## Bos taurus EMC2 (ER membrane protein complex subunit 2)

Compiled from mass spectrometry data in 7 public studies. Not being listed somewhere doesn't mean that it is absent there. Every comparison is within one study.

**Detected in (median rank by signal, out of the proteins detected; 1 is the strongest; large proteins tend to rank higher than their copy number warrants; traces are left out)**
- cumulus cells | #1000 of 2100 (1 study)
- kidney | #2100 of 5200 (1 study)
- granulosa cells | #2000 of 4100 (1 study)
- blastocyst | #1600 of 2300 (1 study)
- arcuate nucleus | #2400 of 4300 (1 study)
- myoblasts | #2700 of 4800 (1 study)
- anterior pituitary | #2400 of 3800 (1 study)